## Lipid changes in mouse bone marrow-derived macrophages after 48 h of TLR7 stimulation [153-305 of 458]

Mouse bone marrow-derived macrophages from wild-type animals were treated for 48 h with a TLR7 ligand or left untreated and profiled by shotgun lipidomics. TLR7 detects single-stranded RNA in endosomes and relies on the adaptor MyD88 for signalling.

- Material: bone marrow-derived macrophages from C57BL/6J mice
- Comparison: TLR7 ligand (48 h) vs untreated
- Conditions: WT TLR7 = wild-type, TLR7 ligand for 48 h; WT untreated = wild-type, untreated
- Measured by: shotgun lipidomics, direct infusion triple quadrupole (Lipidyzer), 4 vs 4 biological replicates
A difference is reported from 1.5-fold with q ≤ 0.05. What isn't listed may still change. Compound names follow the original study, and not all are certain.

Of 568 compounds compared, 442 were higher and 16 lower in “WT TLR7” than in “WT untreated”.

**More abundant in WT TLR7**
- TG 18:1_36:2	9.6×, 4/4 agree, q=2e-14
- TG 17:0_36:1	9.5×, 4/4 agree, q=3e-13
- TG 20:4_34:1	9.4×, 4/4 agree, q=1e-13
- PC 16:0/14:1	9.4×, 4/4 agree, q=5e-13
- TG 18:1_38:0	9.4×, 4/4 agree, q=2e-13
- CE 20:1	9.3×, 4/4 agree, q=1e-12
- TG 18:0_38:6	9.2×, 4/4 agree, q=7e-11
- TG 22:6_34:0	9.1×, 4/4 agree, q=2e-13
- TG 20:4_34:0	9.1×, 4/4 agree, q=5e-14
- TG 18:1_38:6	8.9×, 4/4 agree, q=5e-13
- CE 18:1	8.9×, 4/4 agree, q=3e-13
- TG 16:0_36:0	8.9×, 4/4 agree, q=8e-14
- TG 16:0_40:6	8.9×, 4/4 agree, q=1e-12
- TG 16:1_38:2	8.9×, 4/4 agree, q=4e-13
- PE 16:0/16:1	8.8×, 4/4 agree, q=9e-13
- TG 20:1_34:0	8.7×, 4/4 agree, q=2e-13
- TG 18:1_36:1	8.6×, 4/4 agree, q=2e-14
- DG 16:0_16:0	8.4×, 4/4 agree, q=4e-12
- TG 18:1_37:2	8.3×, 4/4 agree, q=1e-13
- TG 20:2_32:0	8.2×, 4/4 agree, q=2e-12
- TG 20:2_32:1	8.2×, 4/4 agree, q=1e-09
- TG 16:0_40:5	8.2×, 4/4 agree, q=8e-14
- PE O-16:0/16:1	8.2×, 4/4 agree, q=1e-13
- TG 18:0_36:4	8×, 4/4 agree, q=3e-12
- TG 18:1_37:4	8×, 4/4 agree, q=1e-12
- TG 16:0_38:4	7.9×, 4/4 agree, q=7e-14
- PE P-16:0/16:1	7.7×, 4/4 agree, q=3e-13
- TG 16:0_40:4	7.7×, 4/4 agree, q=2e-12
- TG 22:5_34:1	7.7×, 4/4 agree, q=6e-13
- TG 20:1_36:2	7.7×, 4/4 agree, q=6e-13
- TG 22:5_34:0	7.7×, 4/4 agree, q=3e-12
- CE 15:0	7.6×, 4/4 agree, q=4e-10
- TG 20:0_36:2	7.4×, 4/4 agree, q=1e-12
- TG 16:1_36:0	7.4×, 4/4 agree, q=1e-13
- TG 20:3_32:0	7.4×, 4/4 agree, q=1e-12
- TG 20:1_36:1	7.3×, 4/4 agree, q=1e-13
- TG 18:0_36:2	7.3×, 4/4 agree, q=6e-14
- CE 18:0	7.3×, 4/4 agree, q=1e-12
- TG 18:2_34:1	7.2×, 4/4 agree, q=2e-13
- TG 16:1_36:3	7.2×, 4/4 agree, q=6e-10
- TG 18:1_36:4	7.1×, 4/4 agree, q=4e-12
- TG 18:1_38:5	7.1×, 4/4 agree, q=3e-13
- TG 18:1_38:2	7×, 4/4 agree, q=9e-14
- PE O-16:0/16:0	7×, 4/4 agree, q=4e-12
- TG 18:1_40:7	7×, 4/4 agree, q=3e-11
- TG 18:1_34:3	6.9×, 4/4 agree, q=2e-09
- CE 22:1	6.9×, 4/4 agree, q=2e-12
- TG 22:4_34:1	6.8×, 4/4 agree, q=5e-12
- TG 18:2_34:0	6.8×, 4/4 agree, q=3e-13
- TG 18:1_36:0	6.8×, 4/4 agree, q=6e-13
- TG 22:4_34:0	6.8×, 4/4 agree, q=2e-10
- DG 14:0_16:1	6.7×, 4/4 agree, q=4e-11
- PC 18:1/14:1	6.7×, 4/4 agree, q=2e-12
- TG 18:1_37:3	6.7×, 4/4 agree, q=3e-11
- PC 14:0/14:0	6.7×, 4/4 agree, q=1e-12
- TG 18:0_40:7	6.6×, 4/4 agree, q=2e-09
- TG 18:0_38:5	6.6×, 4/4 agree, q=4e-13
- DG 16:0_16:1	6.5×, 4/4 agree, q=4e-12
- TG 16:1_38:4	6.3×, 4/4 agree, q=4e-10
- DG 16:1_16:1	6.3×, 4/4 agree, q=2e-11
- CE 16:0	6.3×, 4/4 agree, q=5e-12
- TG 22:6_36:1	6.3×, 4/4 agree, q=1e-12
- TG 22:5_36:1	6.3×, 4/4 agree, q=5e-13
- TG 18:0_34:0	6.2×, 4/4 agree, q=3e-13
- CE 17:0	6.2×, 4/4 agree, q=6e-12
- TG 16:0_40:3	6.1×, 4/4 agree, q=8e-09
- TG 20:5_36:2	6.1×, 4/4 agree, q=2e-08
- TG 18:2_35:1	6×, 4/4 agree, q=7e-10
- TG 16:0_38:3	6×, 4/4 agree, q=4e-13
- TG 20:4_36:1	5.9×, 4/4 agree, q=2e-13
- DG 16:1_18:0	5.9×, 4/4 agree, q=8e-11
- TG 18:1_40:5	5.9×, 4/4 agree, q=1e-11
- TG 18:1_36:3	5.8×, 4/4 agree, q=2e-12
- PE 18:0/16:1	5.8×, 4/4 agree, q=7e-12
- TG 20:4_36:2	5.8×, 4/4 agree, q=2e-12
- TG 18:0_36:1	5.8×, 4/4 agree, q=3e-13
- CE 16:1	5.8×, 4/4 agree, q=1e-11
- TG 18:2_34:2	5.6×, 4/4 agree, q=2e-09
- TG 18:1_40:4	5.6×, 4/4 agree, q=2e-11
- DG 16:1_18:1	5.6×, 4/4 agree, q=5e-12
- TG 18:0_36:0	5.6×, 4/4 agree, q=4e-13
- TG 18:0_38:2	5.6×, 4/4 agree, q=1e-12
- TG 15:0_40:7	5.5×, 4/4 agree, q=8e-12
- TG 18:1_40:6	5.5×, 4/4 agree, q=3e-11
- TG 18:0_36:3	5.5×, 4/4 agree, q=4e-12
- TG 18:0_40:6	5.5×, 4/4 agree, q=2e-12
- PE O-18:0/16:1	5.4×, 4/4 agree, q=2e-12
- DG 14:0_18:1	5.4×, 4/4 agree, q=4e-11
- TG 20:2_34:1	5.4×, 4/4 agree, q=2e-12
- TG 22:4_36:2	5.3×, 4/4 agree, q=2e-09
- TG 18:1_38:4	5.3×, 4/4 agree, q=9e-13
- PE P-14:0/18:1	5.2×, 4/4 agree, q=2e-12
- HexCer with a 26:0 acyl chain	5.2×, 4/4 agree, q=1e-08
- HexCer with a 26:1 acyl chain	5.2×, 4/4 agree, q=4e-11
- TG 22:6_36:2	5.1×, 4/4 agree, q=3e-12
- PE 17:0/16:1	5.1×, 4/4 agree, q=8e-11
- PE 14:0/18:1	5×, 4/4 agree, q=8e-12
- TG 16:1_38:3	4.9×, 4/4 agree, q=1e-09
- TG 18:2_36:2	4.9×, 4/4 agree, q=4e-12
- TG 20:3_34:1	4.9×, 4/4 agree, q=4e-11
- PC 18:0/16:1	4.8×, 4/4 agree, q=1e-12
- HexCer 18:1;O2/16:0	4.7×, 4/4 agree, q=5e-12
- TG 18:2_36:1	4.6×, 4/4 agree, q=2e-11
- PC 14:0/16:1	4.6×, 4/4 agree, q=4e-13
- PC 20:0/16:1	4.6×, 4/4 agree, q=2e-10
- PC 16:0/16:1	4.6×, 4/4 agree, q=1e-12
- PC 14:0/18:1	4.5×, 4/4 agree, q=6e-13
- TG 18:2_36:0	4.4×, 4/4 agree, q=4e-11
- DG 16:0_18:1	4.4×, 4/4 agree, q=1e-11
- PE P-18:1/16:1	4.4×, 4/4 agree, q=2e-11
- PE O-16:0/18:0	4.4×, 4/4 agree, q=1e-09
- TG 20:2_34:2	4.3×, 4/4 agree, q=5e-07
- Cer 18:1;O2/26:1	4.2×, 4/4 agree, q=5e-12
- TG 20:4_38:2	4.2×, 4/4 agree, q=1e-09
- TG 18:1_38:3	4.2×, 4/4 agree, q=8e-12
- CE 20:0	4.1×, 4/4 agree, q=4e-11
- TG 20:2_34:0	4.1×, 4/4 agree, q=2e-11
- TG 18:0_38:4	4.1×, 4/4 agree, q=5e-12
- PE 16:0/18:3	4.1×, 4/4 agree, q=3e-09
- PE 16:0/18:2	4.1×, 4/4 agree, q=3e-11
- TG 22:5_36:2	4×, 4/4 agree, q=3e-09
- PE 18:0/14:0	4×, 4/4 agree, q=6e-11
- TG 20:3_34:0	4×, 4/4 agree, q=5e-12
- PE 18:1/16:1	4×, 4/4 agree, q=2e-11
- PE P-16:1/18:1	3.9×, 4/4 agree, q=5e-12
- PE 16:0/17:0	3.9×, 4/4 agree, q=6e-07
- PC 17:0/16:1	3.9×, 4/4 agree, q=2e-10
- TG 20:1_36:3	3.8×, 4/4 agree, q=7e-10
- DG 16:0_18:0	3.8×, 4/4 agree, q=1e-09
- TG 20:4_36:0	3.8×, 4/4 agree, q=2e-11
- PE P-18:0/16:1	3.8×, 4/4 agree, q=4e-11
- PC 14:0/20:1	3.8×, 4/4 agree, q=3e-09
- PE 16:0/16:0	3.8×, 4/4 agree, q=6e-11
- DG 20:0_20:0	3.8×, 4/4 agree, q=9e-10
- PE O-16:0/18:1	3.8×, 4/4 agree, q=1e-10
- PC 18:1/16:1	3.7×, 4/4 agree, q=8e-13
- PE 18:1/14:1	3.7×, 4/4 agree, q=3e-10
- TG 20:2_36:2	3.6×, 4/4 agree, q=1e-09
- TG 20:2_36:1	3.6×, 4/4 agree, q=4e-10
- DG 18:1_22:4	3.6×, 4/4 agree, q=2e-10
- PE 14:0/20:4	3.6×, 4/4 agree, q=1e-08
- TG 14:1_36:1	3.6×, 4/4 agree, q=2e-10
- DG 15:0_18:1	3.6×, 4/4 agree, q=4e-08
- DG 18:0_18:1	3.5×, 4/4 agree, q=6e-11
- TG 20:3_36:2	3.5×, 4/4 agree, q=4e-11
- PE 16:0/20:4	3.5×, 4/4 agree, q=5e-11
- PC 16:0/18:1	3.5×, 4/4 agree, q=2e-12
- PC 15:0/16:1	3.5×, 4/4 agree, q=1e-09
- PE P-16:0/18:2	3.4×, 4/4 agree, q=2e-10
- FA 14:0	3.4×, 4/4 agree, q=4e-12
- PE P-16:0/18:1	3.4×, 4/4 agree, q=6e-11
- PE O-16:0/18:2	3.3×, 4/4 agree, q=2e-09
- LPE 16:0	3.3×, 4/4 agree, q=3e-11